Title: EIF4A2 proximity labelling (BioID) in human cultured cells versus empty BirA-FLAG control

EIF4A2 is a DEAD-box RNA helicase, a paralogue of EIF4A1, that can act within the cap-binding eIF4F complex during translation initiation. In BioID, the bait is fused to a promiscuous biotin ligase, and its expression here is induced with tetracycline. When biotin is added, the ligase tags proteins that come near the bait, and these are then captured on streptavidin. This comparison sets the EIF4A2 fusion against cells expressing the biotin ligase tag alone.

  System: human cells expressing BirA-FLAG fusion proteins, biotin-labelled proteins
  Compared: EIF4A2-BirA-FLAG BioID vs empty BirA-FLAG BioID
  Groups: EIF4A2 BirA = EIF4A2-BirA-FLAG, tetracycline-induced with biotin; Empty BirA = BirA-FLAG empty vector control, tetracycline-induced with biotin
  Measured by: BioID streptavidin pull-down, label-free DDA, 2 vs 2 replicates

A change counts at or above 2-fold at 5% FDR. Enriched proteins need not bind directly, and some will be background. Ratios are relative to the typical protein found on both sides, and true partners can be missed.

Of 1788 proteins tested, 40 were enriched.

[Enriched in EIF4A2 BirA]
  Eukaryotic initiation factor 4A-II (EIF4A2)  1100x
  Eukaryotic translation initiation factor 3 subunit L (EIF3L)  35x
  Kinesin-like protein KIF1C (KIF1C)  27x
  Probable E3 ubiquitin-protein ligase HERC1 (HERC1)  26x
  Eukaryotic translation initiation factor 3 subunit B (EIF3B)  21x
  Protein PRRC2B (PRRC2B)  19x
  Eukaryotic translation initiation factor 4 gamma 2 (EIF4G2)  16x
  Programmed cell death protein 4 (PDCD4)  15x
  Eukaryotic translation initiation factor 4 gamma 3 (EIF4G3)  14x
  ATP-dependent RNA helicase DDX3X (DDX3X)  12x
  Eukaryotic translation initiation factor 4E type 2 (EIF4E2)  11x
  Eukaryotic translation initiation factor 4 gamma 1 (EIF4G1)  10x
  Eukaryotic translation initiation factor 3 subunit A (EIF3A)  10x
  Eukaryotic translation initiation factor 3 subunit G (EIF3G)  10x
  Caprin-1 (CAPRIN1)  8.8x
  Inhibitor of Bruton tyrosine kinase (IBTK)  6x
  Protein PRRC2C (PRRC2C)  5.9x
  Tudor domain-containing protein 3 (TDRD3)  5.8x
  Protein PRRC2A (PRRC2A)  5.4x
  Cold shock domain-containing protein E1 (CSDE1)  5.1x
  Serine-threonine kinase receptor-associated protein (STRAP)  4.5x
  Serine/threonine-protein kinase PAK 4 (PAK4)  4.4x
  ELKS/Rab6-interacting/CAST family member 1 (ERC1)  4x
  Eukaryotic translation initiation factor 2A (EIF2A)  4x
  CCR4-NOT transcription complex subunit 1 (CNOT1)  3.5x
  Ataxin-2 (ATXN2)  3.4x
  Protein CDV3 homolog (CDV3)  3.1x
  Eukaryotic translation initiation factor 4B (EIF4B)  3.1x
  Ataxin-2-like protein (ATXN2L)  2.9x
  Trinucleotide repeat-containing gene 6B protein (TNRC6B)  2.9x
  Desmoplakin (DSP)  2.2x
  Methylcrotonoyl-CoA carboxylase subunit alpha, mitochondrial (MCCC1)  2.2x
  Exocyst complex component 4 (EXOC4)  2.1x
  Ubiquitin carboxyl-terminal hydrolase 15 (USP15)  2.1x
  Tetratricopeptide repeat protein 28 (TTC28)  2.1x
  Pyruvate carboxylase, mitochondrial (PC)  2.1x
  GRB10-interacting GYF protein 2 (GIGYF2)  2x
  Myocardin-related transcription factor B (MRTFB)  2x

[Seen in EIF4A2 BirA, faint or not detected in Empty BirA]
  Kinesin-like protein KIF1B (KIF1B)  2/2 replicates
  Vasculin (GPBP1)  2/2 replicates

Translation initiation factors lead the enriched proteins, including eIF3 subunits (L, B, A, G), all three eIF4G proteins, eIF4E2 and eIF4B, along with the eIF4A-binding inhibitor PDCD4, DDX3X, CNOT1 and mRNP or stress-granule proteins such as CAPRIN1, ATXN2 and the PRRC2 family. Enrichment reflects proximity, not necessarily direct binding. Nuclear proteins tend to be lower with the bait, as expected when a cytoplasmic bait is compared with a freely diffusing ligase.